**ad-4 – Adenylosuccinate lyase, Neurospora crassa**

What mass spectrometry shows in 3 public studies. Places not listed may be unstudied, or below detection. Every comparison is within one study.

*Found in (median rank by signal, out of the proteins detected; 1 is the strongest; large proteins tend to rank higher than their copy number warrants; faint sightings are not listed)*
cultured cells | #200 of 3200 (2 studies, 170 to 230)
mycelium | #340 of 3600 (1 study)
conidia | #410 of 3600 (1 study)